Title: Mus musculus Necab3 (N-terminal EF-hand calcium-binding protein 3)

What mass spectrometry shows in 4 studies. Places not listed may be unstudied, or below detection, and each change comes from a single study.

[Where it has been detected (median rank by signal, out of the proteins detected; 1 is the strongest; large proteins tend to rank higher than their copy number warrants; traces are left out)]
  kidney | rank 4000 of 9000 (2 studies, 1200 to 6800)
  cerebral cortex | rank 5800 of 8600 (1 study)
  striatum | rank 5900 of 8800 (1 study)